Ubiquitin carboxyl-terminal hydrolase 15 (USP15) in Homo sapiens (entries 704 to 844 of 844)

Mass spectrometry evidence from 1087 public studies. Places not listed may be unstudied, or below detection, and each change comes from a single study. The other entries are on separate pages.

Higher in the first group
• day 15 vs day 9 of differentiation [human iPSC-derived NGN2-induced glial-free excitatory neurons (igNeurons) differentiated from iPSCs]: 1.6x (n=3)
• aneurysm tissue without thrombus vs control aorta [infrarenal abdominal aorta tissue from human adults]: 2x (n=5)
• Crohn's disease vs healthy control [intestinal biopsies (ileum or colon) from newly diagnosed, treatment-naive patients and healthy controls]: 1.8x (n=67)
• day 60 vs day 5 of maturation, cTnC D65A mutant [human iPSC-derived cardiomyocytes]: 2.1x (n=3)
• iPSC-derived endothelial cells (day 21) vs undifferentiated iPSCs [human iPSC-derived endothelial cells vs human induced pluripotent stem cells]: 1.7x (n=3)
• day 17 of differentiation vs day 0 [human induced pluripotent stem cells differentiated into keratinocytes in culture]: 1.7x (n=5)
• IFNγ plus LPS (48 h) vs untreated [macrophages differentiated from human induced pluripotent stem cells]: 1.9x (n=3)
• IFNγ plus LPS vs IL-4 (48 h) [macrophages differentiated from human induced pluripotent stem cells]: 1.7x (n=3)
• CTL019 CAR-T cells (3 days) vs no CAR-T cells, non-targeting control [human JeKo-1 mantle cell lymphoma cells with CRISPR activation]: 1.7x (n=3)
• ATP6V1E1 knockdown vs non-targeting control [lysosomes isolated by Lyso-IP from human K562 CRISPRi cells (total lysosomal extract)]: 1.6x (n=3)
• M1 polarization (LPS + IFN-gamma) vs M2 polarization (IL-4 + IL-13) [in vitro polarized macrophages derived from blood monocytes of healthy donors]: 1.7x (n=3)
• 2 days after wounding vs 1 day after wounding [full-thickness skin biopsies from leg wounds of healthy older adults]: 1.4x (n=14)
• 7 days after wounding vs 1 day after wounding [full-thickness skin biopsies from leg wounds of healthy older adults]: 1.4x (n=14)
• periprosthetic joint infection vs non-infectious arthroplasty failure [sonicate fluid from arthroplasty components removed at revision surgery from people]: 2.4x (n=24)
• postoperative leakage vs no leakage, day 1 after surgery [postoperative abdominal drain fluid from patients after pancreatic surgery]: 1.6x (n=14)
• LPS + IFNγ (48 h) vs PBS control [PMA-differentiated human THP-1 macrophages]: 2.1x (n=4)
• reconditioning with whole blood vs decellularized [tissue-engineered human veins]: 1.4x (n=15)
• etoposide-resistant WERI-ETOR vs parental WERI-RB1 [human WERI-RB1 retinoblastoma cells]: 1.7x (n=5)

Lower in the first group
• MRPS27 knockout vs wild type [human HEK293 cells]: 1.6x (n=4)
• MRPS31 knockout vs wild type [human HEK293 cells]: 1.9x (n=4)
• cPDS vs untreated [human HEK293T cells]: 1.5x (n=5)
• iPSC 201B7 vs parental dermal fibroblasts [human induced pluripotent stem cells 201B7 vs human dermal fibroblasts HDF1388 in culture]: 1.5x (n=3)
• HTT antisense oligonucleotide vs non-targeting control antisense oligonucleotide [human iPSC-derived cortical neurons]: 2.1x (n=5)
• day 7 of differentiation vs day 0 iPSCs [human Ff-I01 iPSCs differentiated into hepatocyte-like cells in 2D culture]: 2.1x (n=3)
• day 9 of differentiation vs day 0 iPSCs [human Ff-I01 iPSCs differentiated into hepatocyte-like cells in 2D culture]: 1.7x (n=3)
• day 11 of differentiation vs day 0 iPSCs [human Ff-I01 iPSCs differentiated into hepatocyte-like cells in 2D culture]: 1.9x (n=3)
• day 13 of differentiation vs day 0 iPSCs [human Ff-I01 iPSCs differentiated into hepatocyte-like cells in 2D culture]: 2x (n=3)
• day 17 of differentiation vs day 0 iPSCs [human Ff-I01 iPSCs differentiated into hepatocyte-like cells in 2D culture]: 3.1x (n=2)
• hepatocellular carcinoma tumor vs adjacent non-tumorous liver [immune cell-depleted cell pellets (tumor, hepatocyte and stromal cells) from liver tissue of patients with hepatocellular carcinoma]: 1.9x (n=29)
• apalutamide-resistant vs parental [human LNCaP prostate cancer cells grown in 2D culture]: 2.1x (n=3)
• apalutamide-resistant vs parental [human LNCaP prostate cancer cells grown as 3D organoids in matrix]: quantified only in Parental 3D (n=4)
• co-culture with neural progenitor cells vs spheroids alone [human MCF-7 breast cancer cells FACS-sorted from 3D spheroids]: 1.3x (n=4)
• 500 nM brequinar (7 days) vs DMSO [human PaTu-8902 pancreatic cancer cells]: 1.4x (n=3)
• retinoic acid (7 days) vs vehicle [human SH-SY5Y neuroblastoma cells]: 3.2x (n=3)
• retinoic acid in 10% FBS for 6 days vs undifferentiated [human SH-SY5Y neuroblastoma cells]: 1.8x (n=3)
• retinoic acid then retinoic acid plus TPA in 10% FBS for 6 days vs undifferentiated [human SH-SY5Y neuroblastoma cells]: 1.7x (n=3)
• retinoic acid in 3% FBS for 6 days vs undifferentiated [human SH-SY5Y neuroblastoma cells]: 2x (n=3)
• FB23-2 (8 µM, 24 h) vs DMSO [patient-derived SU-DIPGXIII diffuse midline glioma cells]: 2.2x (n=3)

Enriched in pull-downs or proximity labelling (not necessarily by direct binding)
• HA-Ub-PA probe pull-down vs no-probe control [anti-HA pull-downs of lysate from human BT549 breast cancer cells]: 140x (n=2)
• HA-Ub-VME probe pull-down vs no-probe control [anti-HA pull-downs of lysate from human BT549 breast cancer cells]: 180x (n=2)
• EIF4A2-BirA-FLAG BioID vs empty BirA-FLAG BioID [human cells expressing BirA-FLAG fusion proteins, biotin-labelled proteins]: 2.1x (n=2)
• IL-23alpha co-IP vs empty vector, both UV-irradiated [co-immunoprecipitates from transfected human cells]: 2.6x (n=3)
• BioID2-CRBN pull-down vs control [streptavidin pull-downs of biotinylated proteins from cultured human epithelial cells expressing BioID2 constructs]: 3.2x (n=5)
• Sid bait pull-down vs resin without bait, untreated cells [Sid-bait resin pull-downs from human cultured cells]: 3.6x (n=3)
• RAF1 catalytic domain-TurboID vs GFP-TurboID, both amino acid starved for 30 min [streptavidin pull-downs of biotinylated proteins from human cells with doxycycline-inducible TurboID fusions]: 2.3x (n=3)
• SpCas9-Flag pull-down vs negative control pull-down [anti-FLAG pull-downs from human DU145 cells]: quantified only in SpCas9-Flag (n=3)
• RPN11-tag pull-down vs untagged wild-type control, both crosslinked [streptavidin pull-downs from human HCT116 cells]: 6.6x (n=2)
• RPN11-biotin pull-down vs untagged wild-type control, not crosslinked [streptavidin pull-downs from human HCT116 cells]: 3.4x (n=2)
• ubiquitin bait vs empty beads [affinity enrichments from human HEK293 cell extracts]: 110x (n=3)
• pS65-ubiquitin bait vs empty beads [affinity enrichments from human HEK293 cell extracts]: 7.4x (n=3)
• PSMA4-miniTurbo pull-down vs miniTurbo-only control pull-down, both untreated [streptavidin pull-downs of biotinylated proteins from human HEK293 (Flp-In T-REx) cells expressing PSMA4-miniTurbo vs streptavidin pull-downs of biotinylated proteins from human HEK293 (Flp-In T-REx) cells expressing miniTurbo alone]: 2.8x (n=4)
• TurboID-SCAPER pull-down vs untagged cells, both with combretastatin A4 [streptavidin pull-downs of biotinylated proteins from human Flp-In T-REx HEK293 cells]: 8.6x (n=2)
• RAB5C-SAMM50 split-TurboID vs SAMM50 C-terminal half alone, both with Twinkle K319E expression [streptavidin pull-downs of biotinylated proteins from human HEK293 cells expressing split-TurboID constructs]: quantified only in RAB5C-SAMM50 split (n=4)
• Flag-ZUP1 wild type pull-down vs empty vector pull-down [anti-Flag pull-downs from human HEK293 cells]: 2.5x (n=4)
• FLAG-TOM20 pull-down vs control pull-down [anti-FLAG pull-downs of mitochondria from human HEK293 Flp-In T-REx cells]: 2x (n=4)
• HA-miniTurboID-DPP9 S730A pull-down vs cells without bait, both with thapsigargin [streptavidin pull-downs of biotinylated proteins from human HEK293 DPP9 knockout Flp-In T-REx cells]: 5.7x (n=2)
• anti-SSBP1 antibody vs control IgG [antibody-guided proximity-labeling pull-downs from human HEK293T cells]: 7.2x (n=3)
• ubiquitin pull-down vs empty beads [Strep-Tactin pull-downs from human HEK293T cell lysate]: 20x (n=3)
• Strep-tagged ubiquitin pull-down vs empty beads [Strep-Tactin pull-downs from human HEK293T whole cell extract]: 6.2x (n=3)
• wild-type NOD2 pull-down vs RFP control [anti-FLAG pull-downs from human HEK293T cells expressing FLAG-tagged constructs]: 70x (n=3)
• NOD2 p.E54K pull-down vs RFP control [anti-FLAG pull-downs from human HEK293T cells expressing FLAG-tagged constructs]: 41x (n=3)
• PSMA4-BirA* pull-down vs BirA* alone [streptavidin pull-downs from human HEK293T (Flp-In T-REx 293) cells with tetracycline-induced expression of the biotin ligase BirA*, grown with biotin]: 8.7x (n=4)
• PSMC2-BirA* pull-down vs BirA* alone [streptavidin pull-downs from human HEK293T (Flp-In T-REx 293) cells with tetracycline-induced expression of the biotin ligase BirA*, grown with biotin]: 5.3x (n=4)
• FLAG-YARS1 pull-down vs FLAG tag alone [anti-FLAG pull-downs from human HEK293T cells transfected with FLAG-tagged YARS1 vs anti-FLAG pull-downs from human HEK293T cells transfected with FLAG tag only]: 2.9x (n=3)
• Af1521 beads vs empty beads, with wild-type PARP14 expressed [Af1521 macrodomain pull-downs from human HEK293T cells expressing YFP-PARP14 vs empty control-bead pull-downs from human HEK293T cells expressing YFP-PARP14]: quantified only in WT Af1521 (n=5, technical repeats)
• BioID1-LRRK2 pull-down vs BioID1 tag alone [BioID1 streptavidin pull-downs from human HEK293T cells]: 4.8x (n=8)
• BioID2-LRRK2 pull-down vs BioID2 tag alone [BioID2 streptavidin pull-downs from human HEK293T cells]: 30x (n=9)
• miniTurbo-LRRK2 pull-down vs miniTurbo tag alone [miniTurbo streptavidin pull-downs from human HEK293T cells]: 11x (n=8)
• OPTN E50K-BirA* pull-down vs BirA* alone [streptavidin pull-downs from human hTERT RPE-1 cells after biotin labelling]: 2x (n=2)
• CCDC88A-ALK pull-down vs empty vector pull-down [affinity purifications from immortalized normal human astrocytes]: 2.2x (n=3)
• EV RNA-tagged pull-down vs control, 1 h co-incubation [RNA-binding protein pull-downs from human Jurkat T cells co-incubated with EVs from RBE cells]: 2.7x (n=3)
• EV RNA-tagged pull-down vs control, 3 h co-incubation [RNA-binding protein pull-downs from human Jurkat T cells co-incubated with EVs from RBE cells]: 4.8x (n=3)
• EV RNA-tagged pull-down vs control, 5 h co-incubation [RNA-binding protein pull-downs from human Jurkat T cells co-incubated with EVs from RBE cells]: 3.7x (n=3)
• anti-USP15 IP vs IgG IP, both after mitomycin C [immunoprecipitates from human Kasumi-1 acute myeloid leukemia cells]: 1100x (n=4)
• anti-USP15 IP vs IgG IP, both after mitomycin C [immunoprecipitates from human MV4-11 acute myeloid leukemia cells]: 2300x (n=3)
• BirA-KINDLIN3 vs wild type, both with biotin [streptavidin pull-downs from human NB4 promyelocytic leukemia cells differentiated with ATRA for 7 days]: quantified only in BirA-KINDLIN3 + biotin (n=3)
• BirA-KINDLIN3 vs wild type, both without added biotin [streptavidin pull-downs from human NB4 promyelocytic leukemia cells differentiated with ATRA for 7 days]: quantified only in BirA-KINDLIN3 no biotin (n=3)
• ubiquitin bait vs empty beads [affinity enrichments from human SH-SY5Y cell extracts]: quantified only in Ub (n=3)
• APEX2-CCNF biotinylation with biotin-phenol vs without biotin-phenol [streptavidin pull-downs from human SH-SY5Y cells stably expressing myc-APEX2-CCNF]: quantified only in with biotin-phenol (n=3)
• HA-Ub-PA probe pull-down vs no-probe control [anti-HA pull-downs from human SH-SY5Y neuroblastoma cell lysates]: 65x (n=2)

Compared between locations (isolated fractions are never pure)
• primary adipocytes vs stromal vascular fraction [Homo sapiens]: 1.7x lower (n=7)
• immune-enriched vs tumor-enriched cellular neighborhood [archival FFPE triple-negative breast cancer tissue, laser-microdissected cellular neighborhoods]: 1.8x higher (n=4)
• nucleus vs cytosol, resting cells [Homo sapiens CD4+ T cells]: 3.8x lower (n=3)
• membrane/organelle fraction vs cytosol, resting cells [Homo sapiens CD4+ T cells]: 1.9x lower (n=3)
• isolated cerebral vessels vs bulk cortical tissue [cortical brain tissue of healthy adult humans]: 3.1x lower (n=4)
• fibroblasts vs iPSCs [Homo sapiens]: 1.8x higher (n=3)
• foreskin fibroblasts vs HS980 embryonic stem cells [Homo sapiens]: 1.4x higher (n=3)
• microsomes vs cell lysate [human HEK293T cells expressing cleavable epitope-tagged REEP5]: 1.9x lower (n=3)
• microsomes vs cell lysate [human HEK293T cells expressing cleavable epitope-tagged SEC61b]: 1.5x lower (n=3)
• hepatic stellate cells vs hepatocytes [Homo sapiens]: 3.6x higher (n=3)
• HLE cells vs PH5CH hepatocytes [Homo sapiens]: 2.3x higher (n=3)
• HUVECs vs iPSCs [Homo sapiens]: 2.7x higher (n=3)
• liver sinusoidal endothelial cells vs hepatocytes [Homo sapiens]: 3.5x higher (n=3)
• MoVes vs small EVs [extracellular vesicles from human MDA-MB-231 breast cancer cells]: 1.6x lower (n=3)
• nucleus vs whole cell input [human neural stem cells]: 2.3x lower (n=4)
• nucleus vs cytosol [human neural stem cells]: 2.7x lower (n=4)
• hSYN1::dTomato+ neurons vs SOX2::EGFP+ progenitors at day 40 [Homo sapiens]: 1.3x higher (n=3)
• hSYN1::dTomato+ neurons vs SOX2::EGFP+ progenitors at day 60 [Homo sapiens]: 1.5x higher (n=3)
• PC3 vs 22RV1 cells, both vehicle controls in full medium [Homo sapiens]: 1.9x higher (n=2)
• RKO cells vs iPSCs [Homo sapiens]: 2.5x higher (n=3)

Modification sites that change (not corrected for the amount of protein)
• K125 acetylation (Q9Y4E8): HDAC3 knockout with catalytically inactive HDAC3 vs wild type [human HAP1 cells]: 1.3x lower (n=3)
• S229 phosphorylation (Q9Y4E8): 30 min anti-IgM stimulation vs unstimulated, both with DMSO solvent [human BL-2 Burkitt lymphoma cells]: 1.5x higher (n=2)
• S229 phosphorylation (Q9Y4E8): CRP-XL (10 µg/ml, 5 min) vs resting [washed blood platelets from healthy adult volunteers]: 1.6x higher (n=5)
• S229 phosphorylation (Q9Y4E8): MRTX1257 (24 h) vs DMSO [human NCI-H358 lung cancer cells]: 1.4x lower (n=4)
• S229 phosphorylation (Q9Y4E8): monkeypox virus infection (12 h) vs mock [human foreskin fibroblast HFF-1 cells]: 1.7x higher (n=5)
• S229 phosphorylation (Q9Y4E8): monkeypox virus infection (24 h) vs mock [human foreskin fibroblast HFF-1 cells]: 2.9x higher (n=5)
• S229 phosphorylation (Q9Y4E8): activation for 6 h vs unstimulated [human Jurkat T cells]: 1.7x higher (n=3)
• S229 phosphorylation (Q9Y4E8): overnight delay vs direct processing, both snap-frozen [mononuclear cells from acute myeloid leukemia patient blood, snap-frozen]: 6.3x higher (n=2)
• S229 phosphorylation (Q9Y4E8): MRTX1257 (24 h) vs DMSO [human MIA PaCa-2 pancreatic cancer cells]: 1.3x lower (n=4)
• S229 phosphorylation (Q9Y4E8): lapatinib (24 h) vs DMSO [human OE19 oesophageal adenocarcinoma cells]: 1.9x lower (n=3)
• S229 phosphorylation (Q9Y4E8): cisplatin for 24 h vs untreated, V5-CT45 cells [human OVCAR5 ovarian cancer cells]: 2.2x lower (n=4)
• S229 phosphorylation (Q9Y4E8): USP7 inhibitor (2 h) vs untreated [human retinal pigment epithelial cells]: 1.3x higher (n=3)
• S229 phosphorylation (Q9Y4E8): DYRK1B-SFB overexpression (doxycycline, 36 h) vs DYRK1B control line [human RPE1 epithelial cells]: 1.6x lower (n=2)
• S229 phosphorylation (Q9Y4E8): 2 µM rosiglitazone vs solvent control [differentiated human SGBS adipocytes at day 12]: 2x higher (n=4)
• S229 phosphorylation (Q9Y4E8): differentiated adipocytes (solvent) vs preadipocytes [differentiated human SGBS adipocytes at day 12 vs human SGBS preadipocytes]: 1.9x lower (n=4)
• S229 phosphorylation (Q9Y4E8): SCF (30 min) vs untreated [human skin-derived mast cells cultured from skin]: 3.9x higher (n=3)
• S229 phosphorylation (Q9Y4E8): SCF (8 min) vs untreated [human skin-derived mast cells cultured from skin]: 2.6x higher (n=3)
• S229 phosphorylation (Q9Y4E8): SCF (30 min) vs untreated [human skin-derived mast cells cultured from foreskin tissue]: 3.9x higher (n=3)
• S229 phosphorylation (Q9Y4E8): 4 days vs 0 min of differentiation [human pluripotent stem cells differentiating into cerebral organoids]: 1.4x lower (n=4)
• S229 phosphorylation (Q9Y4E8): 8 days vs 0 min of differentiation [human pluripotent stem cells differentiating into cerebral organoids]: 1.4x lower (n=4)
• S229 phosphorylation (Q9Y4E8): MRTX1257 (24 h) vs DMSO [human SW837 colorectal cancer cells]: 1.4x lower (n=4)
• S229 phosphorylation (Q9Y4E8): MRTX1257 (72 h) vs DMSO [human SW837 colorectal cancer cells]: 1.6x lower (n=4)
• S229 phosphorylation (Q9Y4E8): lipid-tethered Siglec-9 glycopolypeptide vs vehicle, both with LPS for 5 min [CMAS knockout THP-1 macrophages stimulated with LPS]: 1.7x higher (n=3)
• S233 phosphorylation (Q9Y4E8): MRTX1257 (24 h) vs DMSO [human NCI-H358 lung cancer cells]: 1.7x lower (n=4)
• S242 phosphorylation (Q9Y4E8): vincristine vs untreated [human BE(2)-C MYCN-amplified neuroblastoma cells]: 2.1x higher (n=3)
• S242 phosphorylation (Q9Y4E8): monkeypox virus infection (24 h) vs mock [human foreskin fibroblast HFF-1 cells]: quantified only in MPXV 24 h (n=5)
• S242 phosphorylation (Q9Y4E8): 10% serum (10 min) vs untreated [human ML-1 cells]: 42x lower (n=4)
• S630 phosphorylation (Q9Y4E8): okadaic acid vs untreated [human retinal pigment epithelial cells]: 1.4x higher (n=3)
• S952 phosphorylation (Q9Y4E8): 2 µM rosiglitazone vs solvent control [differentiated human SGBS adipocytes at day 12]: 3.4x higher (n=4)
• S961 and/or S965 phosphorylation (Q9Y4E8): 2 µM rosiglitazone vs solvent control [differentiated human SGBS adipocytes at day 12]: 3.4x higher (n=4)
• S965 phosphorylation (Q9Y4E8): overnight delay vs direct processing, both snap-frozen [mononuclear cells from acute myeloid leukemia patient blood, snap-frozen]: 9.3x lower (n=2)
• T226 phosphorylation (Q9Y4E8): 30 min anti-IgM stimulation vs unstimulated, both with DMSO solvent [human BL-2 Burkitt lymphoma cells]: 1.5x higher (n=2)
• T226 phosphorylation (Q9Y4E8): overnight delay vs direct processing, both snap-frozen [mononuclear cells from acute myeloid leukemia patient blood, snap-frozen]: quantified only in overnight, snap-frozen (n=2)
• T226 phosphorylation (Q9Y4E8): 10% serum (10 min) vs untreated [human ML-1 cells]: 2x lower (n=4)
• T226 phosphorylation (Q9Y4E8): trametinib (1 µM, 2 h) vs DMSO [human WM239a melanoma cells stably expressing BRAF V600E]: 2.6x lower (n=4)
• T237 phosphorylation (Q9Y4E8): 30 min anti-IgM stimulation vs unstimulated, both with DMSO solvent [human BL-2 Burkitt lymphoma cells]: 1.5x higher (n=2)
• T237 phosphorylation (Q9Y4E8): 10% serum (10 min) vs untreated [human ML-1 cells]: 20x lower (n=4)
• Y271 phosphotyrosine (Q9Y4E8): BTK L528W vs wild-type BTK, both DMSO-treated [human TMD8 lymphoma cells expressing BTK]: 2.3x higher (n=2)
• Y271 phosphotyrosine (Q9Y4E8): pirtobrutinib vs DMSO in wild-type BTK cells [human TMD8 lymphoma cells expressing BTK]: 1.4x higher (n=2)
• Y274 phosphorylation (Q9Y4E8): regorafenib, selumetinib, vemurafenib and GDC-0994 combination vs vehicle [human SW620 colorectal carcinoma cells]: 1.8x lower (n=2)
• Y580 phosphorylation (Q9Y4E8): 10% serum (10 min) vs untreated [human ML-1 cells]: 7.2x higher (n=4)